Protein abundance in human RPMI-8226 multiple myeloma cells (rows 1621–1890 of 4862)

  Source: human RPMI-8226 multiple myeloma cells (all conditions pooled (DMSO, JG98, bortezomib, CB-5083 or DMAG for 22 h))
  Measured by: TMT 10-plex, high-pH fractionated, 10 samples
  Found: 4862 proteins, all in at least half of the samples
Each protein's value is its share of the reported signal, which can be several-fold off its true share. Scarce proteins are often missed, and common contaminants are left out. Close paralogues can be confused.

{"rank": 1621, "gene": "HDGFL2", "name": "Hepatoma-derived growth factor-related protein 2", "amount (ppm)": 140}
{"rank": 1622, "gene": "YLPM1", "name": "YLP motif-containing protein 1", "amount (ppm)": 140}
{"rank": 1623, "gene": "CGAS", "name": "Cyclic GMP-AMP synthase", "amount (ppm)": 140}
{"rank": 1624, "gene": "OASL", "name": "2'-5'-oligoadenylate synthase-like protein", "amount (ppm)": 140}
{"rank": 1625, "gene": "MRPS15", "name": "Small ribosomal subunit protein uS15m", "amount (ppm)": 140}
{"rank": 1626, "gene": "AARS2", "name": "Alanine--tRNA ligase, mitochondrial", "amount (ppm)": 140}
{"rank": 1627, "gene": "TMT1A", "name": "Thiol S-methyltransferase TMT1A", "amount (ppm)": 140}
{"rank": 1628, "gene": "IL16", "name": "Pro-interleukin-16", "amount (ppm)": 140}
{"rank": 1629, "gene": "PNP", "name": "Purine nucleoside phosphorylase", "amount (ppm)": 140}
{"rank": 1630, "gene": "TUBA1C", "name": "Tubulin alpha-1C chain", "amount (ppm)": 140}
{"rank": 1631, "gene": "GPX7", "name": "Glutathione peroxidase 7", "amount (ppm)": 140}
{"rank": 1632, "gene": "NMI", "name": "N-myc-interactor", "amount (ppm)": 140}
{"rank": 1633, "gene": "NOL6", "name": "Nucleolar protein 6", "amount (ppm)": 140}
{"rank": 1634, "gene": "RAB5C", "name": "Ras-related protein Rab-5C", "amount (ppm)": 140}
{"rank": 1635, "gene": "CAPZA2", "name": "F-actin-capping protein subunit alpha-2", "amount (ppm)": 140}
{"rank": 1636, "gene": "MTAP", "name": "S-methyl-5'-thioadenosine phosphorylase", "amount (ppm)": 140}
{"rank": 1637, "gene": "HNRNPLL", "name": "Heterogeneous nuclear ribonucleoprotein L-like", "amount (ppm)": 140}
{"rank": 1638, "gene": "NDUFS6", "name": "NADH dehydrogenase [ubiquinone] iron-sulfur protein 6, mitochondrial", "amount (ppm)": 140}
{"rank": 1639, "gene": "RING1", "name": "E3 ubiquitin-protein ligase RING1", "amount (ppm)": 140}
{"rank": 1640, "gene": "MYL1/MYL3", "name": "Myosin light chain 1/3, skeletal muscle isoform", "amount (ppm)": 140}
{"rank": 1641, "gene": "PARP10", "name": "Protein mono-ADP-ribosyltransferase PARP10", "amount (ppm)": 130}
{"rank": 1642, "gene": "NOP10", "name": "H/ACA ribonucleoprotein complex subunit 3", "amount (ppm)": 130}
{"rank": 1643, "gene": "CPOX", "name": "Oxygen-dependent coproporphyrinogen-III oxidase, mitochondrial", "amount (ppm)": 130}
{"rank": 1644, "gene": "RABGAP1L", "name": "Rab GTPase-activating protein 1-like", "amount (ppm)": 130}
{"rank": 1645, "gene": "KIF23", "name": "Kinesin-like protein KIF23", "amount (ppm)": 130}
{"rank": 1646, "gene": "SMN1", "name": "Survival motor neuron protein", "amount (ppm)": 130}
{"rank": 1647, "gene": "CYB5R3", "name": "NADH-cytochrome b5 reductase 3", "amount (ppm)": 130}
{"rank": 1648, "gene": "NUP54", "name": "Nucleoporin p54", "amount (ppm)": 130}
{"rank": 1649, "gene": "CARS1", "name": "Cysteine--tRNA ligase, cytoplasmic", "amount (ppm)": 130}
{"rank": 1650, "gene": "DCTPP1", "name": "dCTP pyrophosphatase 1", "amount (ppm)": 130}
{"rank": 1651, "gene": "CETN2", "name": "Centrin-2", "amount (ppm)": 130}
{"rank": 1652, "gene": "GMPPB", "name": "Mannose-1-phosphate guanylyltransferase catalytic subunit beta", "amount (ppm)": 130}
{"rank": 1653, "gene": "SKIC2", "name": "Superkiller complex protein 2", "amount (ppm)": 130}
{"rank": 1654, "gene": "ACADM", "name": "Medium-chain specific acyl-CoA dehydrogenase, mitochondrial", "amount (ppm)": 130}
{"rank": 1655, "gene": "GTF3C5", "name": "General transcription factor 3C polypeptide 5", "amount (ppm)": 130}
{"rank": 1656, "gene": "PTPN7", "name": "Tyrosine-protein phosphatase non-receptor type 7", "amount (ppm)": 130}
{"rank": 1657, "gene": "CD2BP2", "name": "CD2 antigen cytoplasmic tail-binding protein 2", "amount (ppm)": 130}
{"rank": 1658, "gene": "RTF2", "name": "Replication termination factor 2", "amount (ppm)": 130}
{"rank": 1659, "gene": "GPS1", "name": "COP9 signalosome complex subunit 1", "amount (ppm)": 130}
{"rank": 1660, "gene": "TMED2", "name": "Transmembrane emp24 domain-containing protein 2", "amount (ppm)": 130}
{"rank": 1661, "gene": "MPI", "name": "Mannose-6-phosphate isomerase", "amount (ppm)": 130}
{"rank": 1662, "gene": "INTS13", "name": "Integrator complex subunit 13", "amount (ppm)": 130}
{"rank": 1663, "gene": "CUL1", "name": "Cullin-1", "amount (ppm)": 130}
{"rank": 1664, "gene": "TMX2", "name": "Thioredoxin-related transmembrane protein 2", "amount (ppm)": 130}
{"rank": 1665, "gene": "PLAA", "name": "Phospholipase A-2-activating protein", "amount (ppm)": 130}
{"rank": 1666, "gene": "UBE2D3", "name": "Ubiquitin-conjugating enzyme E2 D3", "amount (ppm)": 130}
{"rank": 1667, "gene": "GPD2", "name": "Glycerol-3-phosphate dehydrogenase, mitochondrial", "amount (ppm)": 130}
{"rank": 1668, "gene": "HAT1", "name": "Histone acetyltransferase type B catalytic subunit", "amount (ppm)": 130}
{"rank": 1669, "gene": "LEO1", "name": "RNA polymerase-associated protein LEO1", "amount (ppm)": 130}
{"rank": 1670, "gene": "SNX12", "name": "Sorting nexin-12", "amount (ppm)": 130}
{"rank": 1671, "gene": "MRPL50", "name": "Large ribosomal subunit protein mL50", "amount (ppm)": 130}
{"rank": 1672, "gene": "COX7C", "name": "Cytochrome c oxidase subunit 7C, mitochondrial", "amount (ppm)": 130}
{"rank": 1673, "gene": "RRP9", "name": "U3 small nucleolar RNA-interacting protein 2", "amount (ppm)": 130}
{"rank": 1674, "gene": "GPHN", "name": "Gephyrin", "amount (ppm)": 130}
{"rank": 1675, "gene": "PPP4R2", "name": "Serine/threonine-protein phosphatase 4 regulatory subunit 2", "amount (ppm)": 130}
{"rank": 1676, "gene": "VASP", "name": "Vasodilator-stimulated phosphoprotein", "amount (ppm)": 130}
{"rank": 1677, "gene": "NIPSNAP2", "name": "Protein NipSnap homolog 2", "amount (ppm)": 130}
{"rank": 1678, "gene": "SPECC1", "name": "Cytospin-B", "amount (ppm)": 130}
{"rank": 1679, "gene": "CCDC12", "name": "Coiled-coil domain-containing protein 12", "amount (ppm)": 130}
{"rank": 1680, "gene": "RTF1", "name": "RNA polymerase-associated protein RTF1 homolog", "amount (ppm)": 130}
{"rank": 1681, "gene": "ARPP19", "name": "cAMP-regulated phosphoprotein 19", "amount (ppm)": 130}
{"rank": 1682, "gene": "UBXN1", "name": "UBX domain-containing protein 1", "amount (ppm)": 130}
{"rank": 1683, "gene": "TRIP13", "name": "Pachytene checkpoint protein 2 homolog", "amount (ppm)": 130}
{"rank": 1684, "gene": "TSNAX", "name": "Translin-associated protein X", "amount (ppm)": 130}
{"rank": 1685, "gene": "ANAPC7", "name": "Anaphase-promoting complex subunit 7", "amount (ppm)": 130}
{"rank": 1686, "gene": "FLAD1", "name": "FAD synthase", "amount (ppm)": 130}
{"rank": 1687, "gene": "UTP18", "name": "U3 small nucleolar RNA-associated protein 18 homolog", "amount (ppm)": 130}
{"rank": 1688, "gene": "EXOSC8", "name": "Exosome complex component RRP43", "amount (ppm)": 130}
{"rank": 1689, "gene": "MTX1", "name": "Metaxin-1", "amount (ppm)": 130}
{"rank": 1690, "gene": "WDR36", "name": "WD repeat-containing protein 36", "amount (ppm)": 130}
{"rank": 1691, "gene": "EXOSC9", "name": "Exosome complex component RRP45", "amount (ppm)": 130}
{"rank": 1692, "gene": "KIAA1217", "name": "Sickle tail protein homolog", "amount (ppm)": 130}
{"rank": 1693, "gene": "EGLN1", "name": "Egl nine homolog 1", "amount (ppm)": 130}
{"rank": 1694, "gene": "AASDHPPT", "name": "L-aminoadipate-semialdehyde dehydrogenase-phosphopantetheinyl transferase", "amount (ppm)": 130}
{"rank": 1695, "gene": "GET3", "name": "ATPase GET3", "amount (ppm)": 130}
{"rank": 1696, "gene": "PRRC1", "name": "Protein PRRC1", "amount (ppm)": 130}
{"rank": 1697, "gene": "PSMB6", "name": "Proteasome subunit beta type-6", "amount (ppm)": 130}
{"rank": 1698, "gene": "PPP1R8", "name": "Nuclear inhibitor of protein phosphatase 1", "amount (ppm)": 130}
{"rank": 1699, "gene": "DHX16", "name": "Pre-mRNA-splicing factor ATP-dependent RNA helicase DHX16", "amount (ppm)": 130}
{"rank": 1700, "gene": "WDR5", "name": "WD repeat-containing protein 5", "amount (ppm)": 130}
{"rank": 1701, "gene": "STRBP", "name": "Spermatid perinuclear RNA-binding protein", "amount (ppm)": 130}
{"rank": 1702, "gene": "GALK1", "name": "Galactokinase", "amount (ppm)": 130}
{"rank": 1703, "gene": "LYPLA2", "name": "Acyl-protein thioesterase 2", "amount (ppm)": 130}
{"rank": 1704, "gene": "EML3", "name": "Echinoderm microtubule-associated protein-like 3", "amount (ppm)": 130}
{"rank": 1705, "gene": "ESF1", "name": "ESF1 homolog", "amount (ppm)": 130}
{"rank": 1706, "gene": "YME1L1", "name": "ATP-dependent zinc metalloprotease YME1L1", "amount (ppm)": 130}
{"rank": 1707, "gene": "UBAP2", "name": "Ubiquitin-associated protein 2", "amount (ppm)": 130}
{"rank": 1708, "gene": "CCS", "name": "Copper chaperone for superoxide dismutase", "amount (ppm)": 130}
{"rank": 1709, "gene": "HEXA", "name": "Beta-hexosaminidase subunit alpha", "amount (ppm)": 130}
{"rank": 1710, "gene": "REEP5", "name": "Receptor expression-enhancing protein 5", "amount (ppm)": 130}
{"rank": 1711, "gene": "ALDH16A1", "name": "Aldehyde dehydrogenase family 16 member A1", "amount (ppm)": 130}
{"rank": 1712, "gene": "AP1B1", "name": "AP-1 complex subunit beta-1", "amount (ppm)": 130}
{"rank": 1713, "gene": "NSDHL", "name": "Sterol-4-alpha-carboxylate 3-dehydrogenase, decarboxylating", "amount (ppm)": 130}
{"rank": 1714, "gene": "SYNE1", "name": "Nesprin-1", "amount (ppm)": 130}
{"rank": 1715, "gene": "MRPS27", "name": "Small ribosomal subunit protein mS27", "amount (ppm)": 130}
{"rank": 1716, "gene": "MRPL9", "name": "Large ribosomal subunit protein bL9m", "amount (ppm)": 130}
{"rank": 1717, "gene": "PDE12", "name": "2',5'-phosphodiesterase 12", "amount (ppm)": 130}
{"rank": 1718, "gene": "CBX1", "name": "Chromobox protein homolog 1", "amount (ppm)": 130}
{"rank": 1719, "gene": "RAMAC", "name": "RNA guanine-N7 methyltransferase activating subunit", "amount (ppm)": 130}
{"rank": 1720, "gene": "OSBPL8", "name": "Oxysterol-binding protein-related protein 8", "amount (ppm)": 130}
{"rank": 1721, "gene": "LARP7", "name": "La-related protein 7", "amount (ppm)": 130}
{"rank": 1722, "gene": "BACC1", "name": "BPTF-associated chromatin complex component 1", "amount (ppm)": 130}
{"rank": 1723, "gene": "AGK", "name": "Acylglycerol kinase, mitochondrial", "amount (ppm)": 120}
{"rank": 1724, "gene": "ATP6V0A1", "name": "V-type proton ATPase 116 kDa subunit a 1", "amount (ppm)": 120}
{"rank": 1725, "gene": "DPM1", "name": "Dolichol-phosphate mannosyltransferase subunit 1", "amount (ppm)": 120}
{"rank": 1726, "gene": "HIBADH", "name": "3-hydroxyisobutyrate dehydrogenase, mitochondrial", "amount (ppm)": 120}
{"rank": 1727, "gene": "RIOK2", "name": "Serine/threonine-protein kinase RIO2", "amount (ppm)": 120}
{"rank": 1728, "gene": "PGP", "name": "Glycerol-3-phosphate phosphatase", "amount (ppm)": 120}
{"rank": 1729, "gene": "KIF22", "name": "Kinesin-like protein KIF22", "amount (ppm)": 120}
{"rank": 1730, "gene": "LZIC", "name": "Protein LZIC", "amount (ppm)": 120}
{"rank": 1731, "gene": "MRPS5", "name": "Small ribosomal subunit protein uS5m", "amount (ppm)": 120}
{"rank": 1732, "gene": "WDR70", "name": "WD repeat-containing protein 70", "amount (ppm)": 120}
{"rank": 1733, "gene": "NUTF2", "name": "Nuclear transport factor 2", "amount (ppm)": 120}
{"rank": 1734, "gene": "SYMPK", "name": "Symplekin", "amount (ppm)": 120}
{"rank": 1735, "gene": "PFDN1", "name": "Prefoldin subunit 1", "amount (ppm)": 120}
{"rank": 1736, "gene": "NVL", "name": "Nuclear valosin-containing protein-like", "amount (ppm)": 120}
{"rank": 1737, "gene": "MBNL1/MBNL2", "name": "Muscleblind-like protein 1", "amount (ppm)": 120}
{"rank": 1738, "gene": "SCAF11", "name": "Protein SCAF11", "amount (ppm)": 120}
{"rank": 1739, "gene": "DNAJC1", "name": "DnaJ homolog subfamily C member 1", "amount (ppm)": 120}
{"rank": 1740, "gene": "NAA50", "name": "N-alpha-acetyltransferase 50", "amount (ppm)": 120}
{"rank": 1741, "gene": "TSTD1", "name": "Thiosulfate:glutathione sulfurtransferase", "amount (ppm)": 120}
{"rank": 1742, "gene": "RPLP1", "name": "Large ribosomal subunit protein P1", "amount (ppm)": 120}
{"rank": 1743, "gene": "IPO7", "name": "Importin-7", "amount (ppm)": 120}
{"rank": 1744, "gene": "SPTBN2", "name": "Spectrin beta chain, non-erythrocytic 2", "amount (ppm)": 120}
{"rank": 1745, "gene": "PHPT1", "name": "14 kDa phosphohistidine phosphatase", "amount (ppm)": 120}
{"rank": 1746, "gene": "SHMT1", "name": "Serine hydroxymethyltransferase, cytosolic", "amount (ppm)": 120}
{"rank": 1747, "gene": "POLR1G", "name": "DNA-directed RNA polymerase I subunit RPA34", "amount (ppm)": 120}
{"rank": 1748, "gene": "SEPTIN6", "name": "Septin-6", "amount (ppm)": 120}
{"rank": 1749, "gene": "SH3BGRL3", "name": "SH3 domain-binding glutamic acid-rich-like protein 3", "amount (ppm)": 120}
{"rank": 1750, "gene": "MRPS22", "name": "Small ribosomal subunit protein mS22", "amount (ppm)": 120}
{"rank": 1751, "gene": "TAP2", "name": "Antigen peptide transporter 2", "amount (ppm)": 120}
{"rank": 1752, "gene": "GNS", "name": "N-acetylglucosamine-6-sulfatase", "amount (ppm)": 120}
{"rank": 1753, "gene": "ABHD12", "name": "Lysophosphatidylserine lipase ABHD12", "amount (ppm)": 120}
{"rank": 1754, "gene": "TFG", "name": "Protein TFG", "amount (ppm)": 120}
{"rank": 1755, "gene": "PWP1", "name": "Periodic tryptophan protein 1 homolog", "amount (ppm)": 120}
{"rank": 1756, "gene": "AP1M1", "name": "AP-1 complex subunit mu-1", "amount (ppm)": 120}
{"rank": 1757, "gene": "PAXX", "name": "Protein PAXX", "amount (ppm)": 120}
{"rank": 1758, "gene": "PAM16", "name": "Mitochondrial import inner membrane translocase subunit TIM16", "amount (ppm)": 120}
{"rank": 1759, "gene": "TDRKH", "name": "Tudor and KH domain-containing protein", "amount (ppm)": 120}
{"rank": 1760, "gene": "SRPK1", "name": "SRSF protein kinase 1", "amount (ppm)": 120}
{"rank": 1761, "gene": "FADS2", "name": "Acyl-CoA 6-desaturase", "amount (ppm)": 120}
{"rank": 1762, "gene": "ARHGAP1", "name": "Rho GTPase-activating protein 1", "amount (ppm)": 120}
{"rank": 1763, "gene": "RABGAP1", "name": "Rab GTPase-activating protein 1", "amount (ppm)": 120}
{"rank": 1764, "gene": "NELFE", "name": "Negative elongation factor E", "amount (ppm)": 120}
{"rank": 1765, "gene": "THOC2", "name": "THO complex subunit 2", "amount (ppm)": 120}
{"rank": 1766, "gene": "TRMT6", "name": "tRNA (adenine(58)-N(1))-methyltransferase non-catalytic subunit TRM6", "amount (ppm)": 120}
{"rank": 1767, "gene": "PRMT1", "name": "Protein arginine N-methyltransferase 1", "amount (ppm)": 120}
{"rank": 1768, "gene": "CFAP298", "name": "Cilia- and flagella-associated protein 298", "amount (ppm)": 120}
{"rank": 1769, "gene": "ATOX1", "name": "Copper transport protein ATOX1", "amount (ppm)": 120}
{"rank": 1770, "gene": "CPSF3", "name": "Cleavage and polyadenylation specificity factor subunit 3", "amount (ppm)": 120}
{"rank": 1771, "gene": "DAP3", "name": "Small ribosomal subunit protein mS29", "amount (ppm)": 120}
{"rank": 1772, "gene": "CWF19L1", "name": "CWF19-like protein 1", "amount (ppm)": 120}
{"rank": 1773, "gene": "PUS1", "name": "Pseudouridylate synthase 1 homolog", "amount (ppm)": 120}
{"rank": 1774, "gene": "HDAC1", "name": "Histone deacetylase 1", "amount (ppm)": 120}
{"rank": 1775, "gene": "PPP1R7", "name": "Protein phosphatase 1 regulatory subunit 7", "amount (ppm)": 120}
{"rank": 1776, "gene": "CNOT1", "name": "CCR4-NOT transcription complex subunit 1", "amount (ppm)": 120}
{"rank": 1777, "gene": "AKR7A2", "name": "Aflatoxin B1 aldehyde reductase member 2", "amount (ppm)": 120}
{"rank": 1778, "gene": "RC3H1", "name": "Roquin-1", "amount (ppm)": 120}
{"rank": 1779, "gene": "TRA2A", "name": "Transformer-2 protein homolog alpha", "amount (ppm)": 120}
{"rank": 1780, "gene": "PURA", "name": "Transcriptional activator protein Pur-alpha", "amount (ppm)": 120}
{"rank": 1781, "gene": "UQCRH/UQCRHL", "name": "Cytochrome b-c1 complex subunit 6, mitochondrial", "amount (ppm)": 120}
{"rank": 1782, "gene": "FAH", "name": "Fumarylacetoacetase", "amount (ppm)": 120}
{"rank": 1783, "gene": "SLK", "name": "STE20-like serine/threonine-protein kinase", "amount (ppm)": 120}
{"rank": 1784, "gene": "XAB2", "name": "Pre-mRNA-splicing factor SYF1", "amount (ppm)": 120}
{"rank": 1785, "gene": "RDX", "name": "Radixin", "amount (ppm)": 120}
{"rank": 1786, "gene": "WIPF1", "name": "WAS/WASL-interacting protein family member 1", "amount (ppm)": 120}
{"rank": 1787, "gene": "SSU72", "name": "RNA polymerase II subunit A C-terminal domain phosphatase SSU72", "amount (ppm)": 120}
{"rank": 1788, "gene": "TM9SF4", "name": "Transmembrane 9 superfamily member 4", "amount (ppm)": 120}
{"rank": 1789, "gene": "UBE2T", "name": "Ubiquitin-conjugating enzyme E2 T", "amount (ppm)": 120}
{"rank": 1790, "gene": "SMARCD2", "name": "SWI/SNF-related matrix-associated actin-dependent regulator of chromatin subfamily D member 2", "amount (ppm)": 120}
{"rank": 1791, "gene": "UBA3", "name": "NEDD8-activating enzyme E1 catalytic subunit", "amount (ppm)": 120}
{"rank": 1792, "gene": "GAA", "name": "Lysosomal alpha-glucosidase", "amount (ppm)": 120}
{"rank": 1793, "gene": "PYCR3", "name": "Pyrroline-5-carboxylate reductase 3", "amount (ppm)": 120}
{"rank": 1794, "gene": "MFAP1", "name": "Microfibrillar-associated protein 1", "amount (ppm)": 120}
{"rank": 1795, "gene": "THNSL1", "name": "Threonine synthase-like 1", "amount (ppm)": 120}
{"rank": 1796, "gene": "STK24", "name": "Serine/threonine-protein kinase 24", "amount (ppm)": 120}
{"rank": 1797, "gene": "BRIX1", "name": "Ribosome biogenesis protein BRX1 homolog", "amount (ppm)": 120}
{"rank": 1798, "gene": "TK1", "name": "Thymidine kinase, cytosolic", "amount (ppm)": 120}
{"rank": 1799, "gene": "STAMBP", "name": "STAM-binding protein", "amount (ppm)": 120}
{"rank": 1800, "gene": "SMS", "name": "Spermine synthase", "amount (ppm)": 120}
{"rank": 1801, "gene": "RNASEH2A", "name": "Ribonuclease H2 subunit A", "amount (ppm)": 120}
{"rank": 1802, "gene": "WDR43", "name": "WD repeat-containing protein 43", "amount (ppm)": 120}
{"rank": 1803, "gene": "VPS29", "name": "Vacuolar protein sorting-associated protein 29", "amount (ppm)": 120}
{"rank": 1804, "gene": "BOLA2", "name": "BolA-like protein 2", "amount (ppm)": 120}
{"rank": 1805, "gene": "FTO", "name": "Alpha-ketoglutarate-dependent dioxygenase FTO", "amount (ppm)": 120}
{"rank": 1806, "gene": "SHTN1", "name": "Shootin-1", "amount (ppm)": 120}
{"rank": 1807, "gene": "DEPTOR", "name": "DEP domain-containing mTOR-interacting protein", "amount (ppm)": 120}
{"rank": 1808, "gene": "CAPNS1", "name": "Calpain small subunit 1", "amount (ppm)": 120}
{"rank": 1809, "gene": "FOXK1", "name": "Forkhead box protein K1", "amount (ppm)": 120}
{"rank": 1810, "gene": "CDCA8", "name": "Borealin", "amount (ppm)": 120}
{"rank": 1811, "gene": "IDE", "name": "Insulin-degrading enzyme", "amount (ppm)": 120}
{"rank": 1812, "gene": "IFI35", "name": "Interferon-induced 35 kDa protein", "amount (ppm)": 120}
{"rank": 1813, "gene": "DPF2", "name": "Zinc finger protein ubi-d4", "amount (ppm)": 120}
{"rank": 1814, "gene": "EPB41", "name": "Protein 4.1", "amount (ppm)": 120}
{"rank": 1815, "gene": "ATAD2", "name": "ATPase family AAA domain-containing protein 2", "amount (ppm)": 120}
{"rank": 1816, "gene": "CD47", "name": "Leukocyte surface antigen CD47", "amount (ppm)": 120}
{"rank": 1817, "gene": "LSM4", "name": "U6 snRNA-associated Sm-like protein LSm4", "amount (ppm)": 120}
{"rank": 1818, "gene": "USP39", "name": "Ubiquitin carboxyl-terminal hydrolase 39", "amount (ppm)": 120}
{"rank": 1819, "gene": "RBBP6", "name": "E3 ubiquitin-protein ligase RBBP6", "amount (ppm)": 120}
{"rank": 1820, "gene": "ZC3H11A", "name": "Zinc finger CCCH domain-containing protein 11A", "amount (ppm)": 120}
{"rank": 1821, "gene": "TUBG1/TUBG2", "name": "Tubulin gamma-1 chain", "amount (ppm)": 120}
{"rank": 1822, "gene": "COQ9", "name": "Ubiquinone biosynthesis protein COQ9, mitochondrial", "amount (ppm)": 120}
{"rank": 1823, "gene": "CDKN2AIP", "name": "CDKN2A-interacting protein", "amount (ppm)": 120}
{"rank": 1824, "gene": "GAPVD1", "name": "GTPase-activating protein and VPS9 domain-containing protein 1", "amount (ppm)": 120}
{"rank": 1825, "gene": "NUFIP2", "name": "FMR1-interacting protein NUFIP2", "amount (ppm)": 120}
{"rank": 1826, "gene": "CHMP4A", "name": "Charged multivesicular body protein 4a", "amount (ppm)": 120}
{"rank": 1827, "gene": "NOSIP", "name": "Nitric oxide synthase-interacting protein", "amount (ppm)": 120}
{"rank": 1828, "gene": "MPG", "name": "DNA-3-methyladenine glycosylase", "amount (ppm)": 110}
{"rank": 1829, "gene": "ENO3", "name": "Beta-enolase", "amount (ppm)": 110}
{"rank": 1830, "gene": "EIF2B2", "name": "Translation initiation factor eIF2B subunit beta", "amount (ppm)": 110}
{"rank": 1831, "gene": "WDR46", "name": "WD repeat-containing protein 46", "amount (ppm)": 110}
{"rank": 1832, "gene": "SUMO1", "name": "Small ubiquitin-related modifier 1", "amount (ppm)": 110}
{"rank": 1833, "gene": "ARGLU1", "name": "Arginine and glutamate-rich protein 1", "amount (ppm)": 110}
{"rank": 1834, "gene": "SEPHS1", "name": "Selenide, water dikinase 1", "amount (ppm)": 110}
{"rank": 1835, "gene": "WDHD1", "name": "WD repeat and HMG-box DNA-binding protein 1", "amount (ppm)": 110}
{"rank": 1836, "gene": "GYG1", "name": "Glycogenin-1", "amount (ppm)": 110}
{"rank": 1837, "gene": "HPCAL1/HPCA", "name": "Hippocalcin-like protein 1", "amount (ppm)": 110}
{"rank": 1838, "gene": "GIGYF2", "name": "GRB10-interacting GYF protein 2", "amount (ppm)": 110}
{"rank": 1839, "gene": "DOHH", "name": "Deoxyhypusine hydroxylase", "amount (ppm)": 110}
{"rank": 1840, "gene": "PPP1R2/PPP1R2B", "name": "Protein phosphatase inhibitor 2", "amount (ppm)": 110}
{"rank": 1841, "gene": "CWC27", "name": "Spliceosome-associated protein CWC27 homolog", "amount (ppm)": 110}
{"rank": 1842, "gene": "RBM33", "name": "RNA-binding protein 33", "amount (ppm)": 110}
{"rank": 1843, "gene": "TMED4", "name": "Transmembrane emp24 domain-containing protein 4", "amount (ppm)": 110}
{"rank": 1844, "gene": "PGRMC1", "name": "Membrane-associated progesterone receptor component 1", "amount (ppm)": 110}
{"rank": 1845, "gene": "GATAD2A", "name": "Transcriptional repressor p66-alpha", "amount (ppm)": 110}
{"rank": 1846, "gene": "MAPRE2", "name": "Microtubule-associated protein RP/EB family member 2", "amount (ppm)": 110}
{"rank": 1847, "gene": "RACGAP1", "name": "Rac GTPase-activating protein 1", "amount (ppm)": 110}
{"rank": 1848, "gene": "CPSF1", "name": "Cleavage and polyadenylation specificity factor subunit 1", "amount (ppm)": 110}
{"rank": 1849, "gene": "VAMP8", "name": "Vesicle-associated membrane protein 8", "amount (ppm)": 110}
{"rank": 1850, "gene": "THEMIS", "name": "Protein THEMIS", "amount (ppm)": 110}
{"rank": 1851, "gene": "CPNE1", "name": "Copine-1", "amount (ppm)": 110}
{"rank": 1852, "gene": "RAB18", "name": "Ras-related protein Rab-18", "amount (ppm)": 110}
{"rank": 1853, "gene": "ZNF622", "name": "Cytoplasmic 60S subunit biogenesis factor ZNF622", "amount (ppm)": 110}
{"rank": 1854, "gene": "OSTF1", "name": "Osteoclast-stimulating factor 1", "amount (ppm)": 110}
{"rank": 1855, "gene": "XPNPEP1", "name": "Xaa-Pro aminopeptidase 1", "amount (ppm)": 110}
{"rank": 1856, "gene": "NCBP1", "name": "Nuclear cap-binding protein subunit 1", "amount (ppm)": 110}
{"rank": 1857, "gene": "TMEM43", "name": "Transmembrane protein 43", "amount (ppm)": 110}
{"rank": 1858, "gene": "PPP2R2A", "name": "Serine/threonine-protein phosphatase 2A 55 kDa regulatory subunit B alpha isoform", "amount (ppm)": 110}
{"rank": 1859, "gene": "KCNAB2", "name": "Voltage-gated potassium channel subunit beta-2", "amount (ppm)": 110}
{"rank": 1860, "gene": "C12orf57", "name": "Protein C10", "amount (ppm)": 110}
{"rank": 1861, "gene": "SEC61B", "name": "Protein transport protein Sec61 subunit beta", "amount (ppm)": 110}
{"rank": 1862, "gene": "NAE1", "name": "NEDD8-activating enzyme E1 regulatory subunit", "amount (ppm)": 110}
{"rank": 1863, "gene": "IWS1", "name": "Protein IWS1 homolog", "amount (ppm)": 110}
{"rank": 1864, "gene": "PTCD3", "name": "Small ribosomal subunit protein mS39", "amount (ppm)": 110}
{"rank": 1865, "gene": "PICALM", "name": "Phosphatidylinositol-binding clathrin assembly protein", "amount (ppm)": 110}
{"rank": 1866, "gene": "M6PR", "name": "Cation-dependent mannose-6-phosphate receptor", "amount (ppm)": 110}
{"rank": 1867, "gene": "TAPBP", "name": "Tapasin", "amount (ppm)": 110}
{"rank": 1868, "gene": "GAS2", "name": "Growth arrest-specific protein 2", "amount (ppm)": 110}
{"rank": 1869, "gene": "SNRPB2", "name": "U2 small nuclear ribonucleoprotein B''", "amount (ppm)": 110}
{"rank": 1870, "gene": "NLE1", "name": "Notchless protein homolog 1", "amount (ppm)": 110}
{"rank": 1871, "gene": "HSPA4L", "name": "Heat shock 70 kDa protein 4L", "amount (ppm)": 110}
{"rank": 1872, "gene": "SDF4", "name": "45 kDa calcium-binding protein", "amount (ppm)": 110}
{"rank": 1873, "gene": "TMA7", "name": "Translation machinery-associated protein 7", "amount (ppm)": 110}
{"rank": 1874, "gene": "MRPL24", "name": "Large ribosomal subunit protein uL24m", "amount (ppm)": 110}
{"rank": 1875, "gene": "RB1", "name": "Retinoblastoma-associated protein", "amount (ppm)": 110}
{"rank": 1876, "gene": "GNB2", "name": "Guanine nucleotide-binding protein G(I)/G(S)/G(T) subunit beta-2", "amount (ppm)": 110}
{"rank": 1877, "gene": "EMC2", "name": "ER membrane protein complex subunit 2", "amount (ppm)": 110}
{"rank": 1878, "gene": "RPA3", "name": "Replication protein A 14 kDa subunit", "amount (ppm)": 110}
{"rank": 1879, "gene": "SNRPD3", "name": "Small nuclear ribonucleoprotein Sm D3", "amount (ppm)": 110}
{"rank": 1880, "gene": "UQCRQ", "name": "Cytochrome b-c1 complex subunit 8", "amount (ppm)": 110}
{"rank": 1881, "gene": "SCAMP1", "name": "Secretory carrier-associated membrane protein 1", "amount (ppm)": 110}
{"rank": 1882, "gene": "RPL7L1", "name": "Ribosomal protein uL30-like", "amount (ppm)": 110}
{"rank": 1883, "gene": "PCYT2", "name": "Ethanolamine-phosphate cytidylyltransferase", "amount (ppm)": 110}
{"rank": 1884, "gene": "NDUFS2", "name": "NADH dehydrogenase [ubiquinone] iron-sulfur protein 2, mitochondrial", "amount (ppm)": 110}
{"rank": 1885, "gene": "HERPUD1", "name": "Homocysteine-responsive endoplasmic reticulum-resident ubiquitin-like domain member 1 protein", "amount (ppm)": 110}
{"rank": 1886, "gene": "MTOR", "name": "Serine/threonine-protein kinase mTOR", "amount (ppm)": 110}
{"rank": 1887, "gene": "NUP35", "name": "Nucleoporin NUP35", "amount (ppm)": 110}
{"rank": 1888, "gene": "LTN1", "name": "E3 ubiquitin-protein ligase listerin", "amount (ppm)": 110}
{"rank": 1889, "gene": "CYP51A1", "name": "Lanosterol 14-alpha demethylase", "amount (ppm)": 110}
{"rank": 1890, "gene": "ELMO1", "name": "Engulfment and cell motility protein 1", "amount (ppm)": 110}